== Ndufa4 Cytochrome c oxidase subunit NDUFA4, Mus musculus [Q62425] (entries 1 to 287 of 575) ==

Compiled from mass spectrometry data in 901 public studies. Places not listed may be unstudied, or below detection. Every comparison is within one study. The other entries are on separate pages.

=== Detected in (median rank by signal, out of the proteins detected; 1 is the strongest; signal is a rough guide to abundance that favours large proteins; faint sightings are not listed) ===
kidney tubules	no. 32 of 6100 (2 studies, 27 to 36)
right ventricle	no. 46 of 4800 (4 studies, 17 to 150)
splenic red pulp macrophages	no. 55 of 6400 (1 study)
left ventricle	no. 53 of 4700 (6 studies, 19 to 240)
gastric epithelial cells	no. 54 of 4400 (1 study)
brown adipose tissue	no. 52 of 3800 (12 studies, middle half 36 to 110)
stomach	no. 86 of 7700 (3 studies, 77 to 290)
muscle-tendon junction	no. 59 of 3400 (1 study)
frontal cortex	no. 72 of 4200 (3 studies, 45 to 280)
intestinal epithelial cells	no. 98 of 7300 (1 study)
astrocytes	no. 100 of 6800 (2 studies, 51 to 160)
adipose tissue	no. 110 of 6500 (1 study)
heart	no. 79 of 3400 (37 studies, middle half 46 to 140)
tendon	no. 83 of 3600 (1 study)
quadriceps muscle	no. 81 of 3100 (3 studies, 43 to 180)
brain endothelial cells	no. 96 of 4300 (5 studies, 42 to 820)
hepatoma cells	no. 140 of 8600 (1 study)
hypothalamus	no. 93 of 3600 (10 studies, middle half 72 to 180)
somatosensory cortex	no. 25 of 250 (1 study)
peritoneal macrophages	no. 130 of 6800 (1 study)
hippocampal CA pyramidal cell layer	no. 100 of 3800 (1 study)
cardiac outflow tract	no. 140 of 6200 (1 study)
left atrium	no. 130 of 5300 (2 studies, 39 to 220)
cortex	no. 120 of 4200 (3 studies, 93 to 620)
Purkinje cells	no. 95 of 2600 (1 study)
gastrocnemius muscle	no. 89 of 2300 (8 studies, middle half 76 to 120)
right atrium	no. 140 of 5500 (2 studies, 46 to 240)
heart infarct border zone	no. 110 of 2900 (1 study)
gonadal adipose tissue	no. 160 of 6400 (1 study)
extensor digitorum longus muscle	no. 120 of 3400 (2 studies, 81 to 150)
skeletal muscle	no. 120 of 3200 (17 studies, middle half 72 to 180)
circle of Willis	no. 130 of 4000 (1 study)
oocytes and preimplantation embryos	no. 110 of 2600 (1 study)
olfactory bulb	no. 150 of 5200 (2 studies, 36 to 270)
hepatocytes	no. 130 of 3600 (6 studies, 41 to 490)
glomeruli	no. 210 of 9700 (1 study)
mini-oocytes	no. 170 of 6000 (1 study)
skeletal muscle fibers	no. 90 of 1700 (2 studies, 79 to 100)
dentate gyrus granule cell layer	no. 140 of 3700 (1 study)
large intestine	no. 200 of 7300 (1 study)
ventral tegmental area	no. 140 of 3200 (1 study)
cerebellum	no. 140 of 3400 (13 studies, middle half 94 to 200)
pancreatic epithelial cells	no. 180 of 5400 (1 study)
subcutaneous white adipose tissue	no. 200 of 6100 (3 studies, 150 to 240)
cardiomyocytes	no. 100 of 1600 (4 studies, 69 to 360)
soleus muscle	no. 130 of 2700 (9 studies, middle half 90 to 200)
aortic root	no. 130 of 2400 (1 study)
calvarial osteoblasts	no. 180 of 4800 (1 study)
Neuro-2a cells	no. 200 of 5200 (4 studies, 100 to 510)
Hepa 1-6 cells	no. 220 of 6100 (2 studies, 30 to 410)
heart left ventricle	no. 150 of 2500 (8 studies, middle half 140 to 180)
tibialis anterior muscle	no. 130 of 1900 (4 studies, 62 to 180)
brainstem	no. 210 of 5000 (2 studies, 77 to 340)
hippocampus	no. 190 of 4100 (48 studies, middle half 120 to 320)
liver-recruited macrophages	no. 210 of 4600 (1 study)
striatum	no. 210 of 4700 (11 studies, middle half 160 to 440)
Hoxb8-derived macrophages	no. 220 of 5100 (2 studies, 120 to 330)
primary hepatocytes	no. 220 of 4900 (2 studies, 120 to 320)
Paneth cells	no. 210 of 4600 (1 study)
thymus	no. 280 of 7800 (3 studies, 210 to 750)
triceps brachii muscle	no. 140 of 2000 (1 study)
microglia	no. 260 of 6000 (9 studies, middle half 190 to 560)
intestine	no. 260 of 6000 (4 studies, 150 to 510)
kidney	no. 230 of 4600 (28 studies, middle half 130 to 330)
corpus callosum	no. 250 of 5100 (2 studies, 160 to 340)
gonadal white adipocytes	no. 310 of 7600 (1 study)
pancreas	no. 250 of 4800 (4 studies, 200 to 1300)
Paneth cells (Mus musculus with Salmonella enterica)	no. 240 of 4600 (1 study)
IMG microglial cells	no. 320 of 7700 (2 studies, 280 to 350)
marginal zone B cells	no. 250 of 4900 (1 study)
splenic marginal zone B cells	no. 250 of 4900 (1 study)
MII oocytes	no. 230 of 3800 (4 studies, 79 to 360)
pelvis	no. 290 of 6100 (1 study)
prefrontal cortex	no. 280 of 5600 (4 studies, 200 to 670)
motor cortex	no. 170 of 2100 (1 study)
Hoxb8 progenitor cells	no. 260 of 4800 (1 study)
caudate putamen	no. 150 of 1500 (1 study)
E0771 cells	no. 300 of 6000 (1 study)
spinal cord	no. 220 of 3300 (6 studies, 80 to 380)
brain	no. 260 of 4400 (46 studies, middle half 100 to 610)
J774A.1 cells	no. 300 of 5900 (1 study)
colon epithelial cells	no. 270 of 4700 (5 studies, 150 to 940)
muscle	no. 230 of 3500 (2 studies, 190 to 280)
cerebral cortex	no. 270 of 4800 (14 studies, middle half 120 to 480)
leukemia stem cells	no. 310 of 6100 (2 studies, 300 to 320)
late 2-cell embryo	no. 290 of 5200 (2 studies, 260 to 330)
hematopoietic progenitor cells	no. 330 of 6600 (1 study)
cortical GFP-negative cells	no. 260 of 3900 (2 studies, 170 to 350)
embryonic cerebral cortex	no. 330 of 6200 (2 studies, 170 to 500)
submandibular gland	no. 270 of 3900 (1 study)
neuroblastoma tumor	no. 390 of 8200 (2 studies, 180 to 610)
ovary	no. 360 of 6900 (2 studies, 350 to 370)
hippocampal graft (Homo sapiens with Mus musculus)	no. 380 of 7600 (1 study)
macrophages	no. 320 of 5500 (2 studies, 210 to 440)
forearm bone	no. 350 of 6400 (1 study)
cerebral microvessels	no. 210 of 2300 (1 study)
ventral mesencephalon	no. 170 of 1500 (1 study)
germinal vesicle oocytes	no. 280 of 3800 (2 studies, 190 to 360)
diaphragm	no. 360 of 6100 (1 study)
cecal submucosal edema	no. 210 of 2100 (1 study)
full-grown oocytes	no. 260 of 3200 (2 studies, 180 to 350)
granulosa cells	no. 270 of 3200 (1 study)
thalamus	no. 340 of 5200 (2 studies, 160 to 520)
late 1-cell embryo	no. 340 of 5200 (2 studies, 200 to 490)
bone marrow inflammatory monocytes	no. 390 of 6700 (1 study)
colon epithelium (Mus musculus with Citrobacter rodentium)	no. 380 of 6300 (1 study)
muscle stem cells	no. 370 of 5900 (2 studies, 340 to 390)
inhibitory forebrain neurons	no. 300 of 3800 (1 study)
prostate	no. 280 of 3100 (2 studies, 200 to 350)
nucleus accumbens	no. 210 of 1700 (4 studies, 120 to 220)
medial forebrain bundle	no. 200 of 1500 (1 study)
trachea	no. 180 of 1300 (1 study)
neural retina	no. 410 of 6200 (2 studies)
dorsal root ganglion	no. 460 of 7900 (3 studies, 380 to 690)
glomerulus	no. 340 of 4200 (5 studies, 76 to 560)
cone photoreceptors	no. 180 of 1100 (1 study)
liver	no. 350 of 4500 (94 studies, middle half 190 to 670)
spleen	no. 430 of 6600 (11 studies, middle half 310 to 610)
primary neurons	no. 380 of 5000 (2 studies, 330 to 420)
proximal colon	no. 410 of 5900 (1 study)
aorta	no. 320 of 3600 (5 studies, 220 to 460)
GT1-7 cells	no. 330 of 3700 (1 study)
ileum	no. 330 of 3600 (2 studies, 230 to 420)
MIN6 cells	no. 410 of 5600 (2 studies, 210 to 620)
Y1 cells	no. 320 of 3400 (1 study)
epididymal white adipose tissue	no. 380 of 4800 (5 studies, 300 to 740)
oocytes	no. 250 of 2000 (7 studies, 68 to 570)
calvaria	no. 380 of 4600 (1 study)
cortical neurons	no. 400 of 5200 (8 studies, middle half 250 to 1100)
dentate gyrus	no. 350 of 3800 (2 studies, 190 to 500)
primary myoblasts	no. 400 of 5000 (2 studies, 360 to 440)
small intestine epithelium	no. 370 of 4200 (2 studies, 78 to 670)
immortalized bone marrow-derived macrophages	no. 380 of 4300 (4 studies, 310 to 1300)
AML12 cells	no. 380 of 4100 (3 studies, 220 to 460)
retina	no. 340 of 3000 (16 studies, middle half 150 to 720)
C2C12 myotubes	no. 380 of 3800 (3 studies, 120 to 480)
small cell lung cancer cells	no. 470 of 5700 (1 study)
small intestine	no. 480 of 6000 (2 studies, 400 to 560)
jejunum	no. 430 of 4500 (4 studies, 120 to 1200)
bone marrow stromal cells	no. 190 of 800 (1 study)
distal colon	no. 510 of 6000 (1 study)
ear dermis	no. 300 of 2000 (1 study)
pancreatic cancer cells	no. 580 of 7100 (1 study)
pancreatic islets	no. 520 of 5500 (7 studies, 89 to 2700)
subcutaneous adipose tissue	no. 580 of 6200 (2 studies, 230 to 920)
Hoxb8-derived neutrophils	no. 460 of 3900 (1 study)
lung	no. 540 of 5400 (20 studies, middle half 370 to 1100)
preCFU-E bone marrow progenitors	no. 490 of 4400 (1 study)
femur	no. 450 of 3700 (2 studies, 380 to 530)
sciatic nerve	no. 600 of 6400 (5 studies, 420 to 1600)
medial prefrontal cortex	no. 370 of 2400 (1 study)
kidney glomerulus	no. 710 of 8800 (1 study)
rectus femoris muscle	no. 390 of 2700 (1 study)
blood basophils	no. 460 of 3700 (1 study)
LM3 cells	no. 580 of 5800 (1 study)
intestinal villus	no. 250 of 1000 (1 study)
BV-2 cells	no. 600 of 6100 (4 studies, 220 to 1200)
metaphase II oocytes	no. 310 of 1600 (1 study)
ileum (Mus musculus with Schistosoma mansoni)	no. 250 of 1100 (1 study)
forebrain	no. 530 of 4700 (2 studies, 350 to 710)
cortical projection neurons	no. 290 of 1400 (1 study)
sublingual gland	no. 480 of 3900 (1 study)
kidney cortex	no. 320 of 1700 (2 studies, 320 to 330)
activated B cells	no. 700 of 7800 (2 studies)
RAW264.7 cells	no. 560 of 4900 (5 studies, 200 to 730)
flexor digitorum brevis muscle	no. 320 of 1700 (1 study)
CD4+ T cells	no. 650 of 6600 (8 studies, middle half 390 to 880)
osteoclasts	no. 480 of 3400 (1 study)
colon secretory progenitor cells	no. 280 of 1100 (1 study)
1-cell embryo	no. 370 of 2000 (2 studies, 330 to 410)
mixed forebrain culture	no. 470 of 3300 (1 study)
hippocampal slice culture	no. 350 of 1800 (1 study)
fetal liver HSPCs	no. 510 of 3800 (1 study)
intestinal crypt (Paneth cell-enriched)	no. 260 of 1000 (1 study)
suprachiasmatic nucleus	no. 320 of 1500 (1 study)
embryo	no. 620 of 5400 (2 studies, 200 to 1000)
kidney (Mus musculus with Mouse kidney parvovirus)	no. 390 of 2100 (1 study)
2-cell embryo	no. 370 of 1800 (2 studies, 310 to 430)
mast cells	no. 700 of 6600 (1 study)
colon absorptive progenitor cells	no. 350 of 1600 (1 study)
morula	no. 500 of 3300 (3 studies, 150 to 510)
bone marrow	no. 590 of 4400 (4 studies, 300 to 880)
back skin dermis	no. 380 of 1900 (1 study)
peritoneal exudate cells	no. 620 of 4700 (1 study)
RIL-175 cells	no. 390 of 1900 (1 study)
RAW264.7 cells (Mus musculus with Streptococcus suis)	no. 480 of 2800 (1 study)
T cells	no. 650 of 5100 (4 studies, 270 to 3300)
hippocampal neurons	no. 780 of 7300 (2 studies, 250 to 1300)
γδT17 cells	no. 710 of 6100 (1 study)
Hoxb8-FL cells	no. 470 of 2600 (1 study)
B cells	no. 720 of 6000 (3 studies, 230 to 4600)
renal proximal tubule cells	no. 420 of 2000 (1 study)
mIMCD-3 cells	no. 660 of 5100 (2 studies, 230 to 1100)
colon	no. 540 of 3400 (11 studies, middle half 370 to 770)
Pfa1 embryonic fibroblasts	no. 410 of 1900 (1 study)
cultured hippocampal neurons	no. 620 of 4400 (1 study)
blood progenitor cells	no. 850 of 8300 (1 study)
colon enterocytes	no. 360 of 1500 (1 study)
B16-F10 cells	no. 810 of 7400 (1 study)
immortalized macrophages	no. 660 of 4900 (1 study)
colon crypt stem cells	no. 380 of 1600 (1 study)
lens	no. 530 of 3100 (2 studies, 380 to 670)
Pfa1 cells	no. 610 of 4100 (1 study)
back skin	no. 580 of 3600 (1 study)
intestinal organoids	no. 660 of 4600 (3 studies, 540 to 700)
pluripotent stem cells	no. 820 of 7000 (1 study)
neural stem cells	no. 630 of 4000 (3 studies, 410 to 1600)
pancreatic ductal adenocarcinoma xenograft (Homo sapiens with Mus musculus)	no. 530 of 2800 (1 study)
AML cells	no. 760 of 5600 (1 study)
bone marrow-derived macrophages	no. 670 of 4300 (12 studies, middle half 490 to 1100)
CD8+ T cells	no. 830 of 6700 (12 studies, middle half 460 to 1300)
blastocyst	no. 660 of 4200 (5 studies, 500 to 2200)
embryonic stem cells	no. 720 of 5000 (25 studies, middle half 500 to 1000)
visceral adipose tissue	no. 830 of 6300 (2 studies, 300 to 1400)
intestinal dendritic cells	no. 250 of 580 (1 study)
skin fibroblasts	no. 770 of 5400 (1 study)
CGR8 cells	no. 820 of 6000 (1 study)
8-cell embryo	no. 460 of 1900 (4 studies, 360 to 710)
pancreatic cancer organoids	no. 760 of 5100 (1 study)
EpH4 cells	no. 470 of 1800 (1 study)
embryonic fibroblasts	no. 770 of 4800 (26 studies, middle half 380 to 1200)
BMA3.1A7 cells	no. 820 of 5500 (1 study)
4-cell embryo	no. 460 of 1700 (4 studies, 380 to 720)
preMegE bone marrow progenitors	no. 720 of 4200 (1 study)
peritoneal mast cells	no. 760 of 4700 (1 study)
skin	no. 570 of 2600 (4 studies, 360 to 900)
cultured microglia	no. 950 of 7000 (1 study)
embryonic heart ventricle	no. 250 of 500 (1 study)
cortico-hippocampal neurons	no. 710 of 3800 (1 study)
paw skin	no. 970 of 6900 (2 studies, 960 to 980)
intestinal smooth muscle	no. 360 of 960 (1 study)
thoracic aorta	no. 780 of 4400 (2 studies, 220 to 1300)
spermatogonia	no. 920 of 5900 (2 studies, 670 to 1200)
NIH-3T3 cells	no. 830 of 4900 (7 studies, 360 to 1300)
bone marrow-derived macrophages (Mus musculus with Mycobacterium avium)	no. 560 of 2100 (1 study)
kidney medullary cells	no. 790 of 4200 (1 study)
3T3-L1 adipocytes	no. 660 of 3000 (1 study)
preosteoclasts	no. 920 of 5600 (1 study)
splenic CD4+ T cells	no. 510 of 1700 (1 study)
fibroblasts	no. 990 of 6400 (2 studies, 780 to 1200)
bone marrow monocytes	no. 800 of 4100 (1 study)
bone marrow-derived dendritic cells	no. 650 of 2600 (1 study)
spleen B cells	no. 1000 of 5900 (2 studies, 570 to 1400)
cecum	no. 850 of 4200 (1 study)
bEnd.3 cells	no. 970 of 5300 (2 studies, 680 to 1300)
rod photoreceptors	no. 440 of 1100 (1 study)
CT26 cells	no. 620 of 2100 (1 study)
naive CD4+ T cells	no. 650 of 2300 (2 studies, 540 to 760)
type II pneumocytes	no. 540 of 1600 (1 study)
C2C12 cells	no. 1100 of 6100 (2 studies, 800 to 1300)
LSK hematopoietic stem and progenitor cells	no. 540 of 1500 (1 study)
N9 microglia	no. 1100 of 6300 (1 study)
KP-1 cells	no. 840 of 3600 (1 study)
superior mesenteric artery	no. 690 of 2400 (1 study)
alveolar macrophages	no. 890 of 4000 (1 study)
spinal cord stem cell cultures	no. 990 of 4900 (1 study)
NCU10K cells	no. 850 of 3600 (1 study)
naive CD8+ T cells	no. 980 of 4700 (2 studies, 380 to 1600)
bone marrow pro/pre-B cells	no. 930 of 4200 (1 study)
lung tumor	no. 1000 of 5000 (2 studies, 660 to 1400)
intestinal crypts	no. 890 of 3800 (2 studies, 300 to 1500)
bone marrow-derived dendritic cells (Mus musculus with Murine coronavirus)	no. 760 of 2600 (1 study)
KPK cells	no. 910 of 3700 (1 study)
Ba/F3 cells	no. 990 of 4300 (2 studies, 890 to 1100)
head	no. 1200 of 5800 (1 study)
spermatocytes	no. 1300 of 7000 (1 study)
spleen T cells	no. 900 of 3300 (1 study)
B16 cells	no. 1200 of 5600 (1 study)
neocortex	no. 1100 of 5100 (1 study)
NSC-34 cells	no. 1300 of 6300 (1 study)
cortical astrocytes	no. 980 of 3900 (2 studies, 640 to 1300)
LLC cells	no. 1200 of 5500 (1 study)
spinal cord neural stem cells	no. 1200 of 5400 (1 study)
reticulocytes	no. 720 of 2000 (1 study)
gastruloids	no. 1200 of 5000 (1 study)
lymph node fibroblastic reticular cells	no. 870 of 2800 (1 study)
abscess interface (Mus musculus with Staphylococcus aureus)	no. 780 of 2200 (1 study)
forebrain excitatory neurons	no. 1100 of 4700 (1 study)
monocytic MDSCs	no. 720 of 1900 (1 study)
lens fiber cells	no. 810 of 2300 (1 study)
testis	no. 1200 of 5200 (9 studies, middle half 720 to 2000)
CLU177 cells	no. 1100 of 4100 (1 study)
midbrain	no. 1200 of 5100 (1 study)
hematopoietic stem cells	no. 680 of 1500 (3 studies, 22 to 780)
lung tumor-derived cells	no. 740 of 1800 (1 study)
tail tendon	no. 850 of 2300 (1 study)
MPC3 cells	no. 900 of 2500 (1 study)